**Mouse ileum three days after 9.25 Gy irradiation versus unirradiated, control genotype: oxidized phosphatidylethanolamines**

Ileum was taken from control-genotype mice three days after 9.25 Gy of whole-body gamma irradiation and compared with ileum from unirradiated mice, after saline perfusion in both cases. Radiation damages the intestinal lining, and lipoxygenase-driven oxidation of phosphatidylethanolamines is one route to the ferroptotic death of injured cells.

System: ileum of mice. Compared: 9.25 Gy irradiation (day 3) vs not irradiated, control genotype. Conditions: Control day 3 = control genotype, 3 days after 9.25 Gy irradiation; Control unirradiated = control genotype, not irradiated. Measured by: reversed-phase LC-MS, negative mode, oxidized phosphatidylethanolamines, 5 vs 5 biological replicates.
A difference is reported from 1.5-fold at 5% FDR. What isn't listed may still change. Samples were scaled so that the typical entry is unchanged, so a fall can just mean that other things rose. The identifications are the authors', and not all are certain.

Of 77 compounds compared, 2 were higher and 6 lower in “Control day 3” than in “Control unirradiated”.

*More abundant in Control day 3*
* PE 44:5;O3 | 5.1-fold, q=0.0001
* PE 44:10;O3 | 1.5-fold, q=0.02

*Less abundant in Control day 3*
* PE 46:6;O3 | 3.2-fold, q=0.01
* PE 42:4;O2 | 2.3-fold, q=0.01
* PE 46:6;O | 2-fold, q=0.01
* PE 44:4;O | 1.9-fold, q=0.02
* PE 42:3;O | 1.9-fold, q=0.04
* PE 40:6;O | 1.6-fold, q=0.04

PE 44:5;O3 rises about five-fold. Most of the species that fall are mono- or dioxygenated PE with 40 to 46 carbons, though the largest fall is in the trioxygenated PE 46:6;O3.